Title: Na(+)/H(+) exchange regulatory cofactor NHE-RF1 (NHERF1) in Bos taurus

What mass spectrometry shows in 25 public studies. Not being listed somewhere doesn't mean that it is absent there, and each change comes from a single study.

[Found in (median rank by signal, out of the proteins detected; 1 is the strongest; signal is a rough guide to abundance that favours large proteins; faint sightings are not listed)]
• kidney — no. 100 of 5200 (1 study)
• blastocyst — no. 72 of 2200 (2 studies, 63 to 81)
• testis — no. 300 of 4400 (1 study)
• endometrial epithelial cells — no. 190 of 1700 (1 study)
• rumen wall — no. 160 of 560 (1 study)
• MDBK cells (Bos taurus with Caprine alphaherpesvirus 1) — no. 410 of 3100 (1 study)
• liver — no. 200 of 720 (1 study)
• MDBK cells — no. 420 of 3100 (1 study)
• arcuate nucleus — no. 540 of 4300 (1 study)
• milk somatic cells — no. 350 of 1500 (1 study)
• rumen epithelium — no. 750 of 3000 (1 study)
• cerebral cortex — no. 580 of 1200 (1 study)
• submandibular gland — no. 940 of 3100 (1 study)
• granulosa cells — no. 1100 of 4100 (1 study)
• corpus luteum — no. 840 of 1700 (1 study)
• anterior pituitary — no. 1400 of 3800 (1 study)
• embryo — no. 1000 of 1700 (1 study)

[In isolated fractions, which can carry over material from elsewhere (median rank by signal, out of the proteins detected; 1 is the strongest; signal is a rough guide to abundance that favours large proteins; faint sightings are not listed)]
• uterine fluid, extracellular vesicles — no. 82 of 1600 (2 studies, 55 to 110)
• seminal plasma, extracellular vesicles — no. 120 of 1800 (1 study)
• rod outer segments, membranes — no. 200 of 2900 (1 study)
• milk, extracellular vesicles — no. 84 of 500 (2 studies, 33 to 140)
• BL20 cells, extracellular vesicles (Bos taurus with Theileria annulata) — no. 230 of 810 (1 study)

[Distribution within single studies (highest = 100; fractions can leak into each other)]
• blastocyst 100, 4-6 cell embryo 6, 8-12 cell embryo 3
• oviduct decellularized extracellular matrix 100, ovarian medulla decellularized extracellular matrix 39, endometrium decellularized extracellular matrix 26

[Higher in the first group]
• blastocyst vs 8-12 cell stage — pools of 4 in vivo-developed embryos from Holstein donor cows — 7.6-fold (n=4)

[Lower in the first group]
• heat inactivation after EV depletion vs no heat inactivation — small extracellular vesicles isolated by ultracentrifugation from foetal bovine serum — 2.3-fold (n=3)
• heat inactivation after EV depletion vs heat inactivation before EV depletion — small extracellular vesicles isolated by ultracentrifugation from foetal bovine serum — 2.8-fold (n=3)

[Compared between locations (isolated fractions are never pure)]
• endometrium vs oviduct — Bos taurus decellularized extracellular matrix — 3.9-fold lower (n=10)